== NPG1 Protegrin-1, Sus scrofa ==

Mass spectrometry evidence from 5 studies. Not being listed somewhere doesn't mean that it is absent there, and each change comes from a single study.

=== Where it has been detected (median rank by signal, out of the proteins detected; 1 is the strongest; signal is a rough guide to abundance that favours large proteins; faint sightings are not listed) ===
  lung; no. 140 of 6100 (1 study)
  ileal contents; no. 33 of 270 (1 study)
  lung upper lobe; no. 150 of 2900 (1 study)
  lung lower lobe; no. 210 of 3200 (1 study)
  right atrium; no. 420 of 5200 (1 study)
  right ventricle; no. 640 of 5000 (1 study)
  left ventricle; no. 760 of 5000 (1 study)
  left atrium; no. 780 of 5200 (1 study)
  heart; no. 1100 of 2400 (1 study)

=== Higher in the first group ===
  endpoint after lavage and harmful ventilation vs before injury — lung biopsies of anaesthetised Yorkshire pigs — 6.7x (n=2)